**Oryza sativa Os07g0534000 – Os07g0534000 protein [A0A0P0X7D0]**

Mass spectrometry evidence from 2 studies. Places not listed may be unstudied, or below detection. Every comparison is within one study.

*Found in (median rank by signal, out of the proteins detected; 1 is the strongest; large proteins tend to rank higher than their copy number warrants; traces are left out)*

• shoot (Oryza sativa with Rhizoctonia solani)	no. 2700 of 4300 (1 study)
• shoot	no. 2700 of 4300 (1 study)
• leaf	no. 5400 of 7800 (1 study)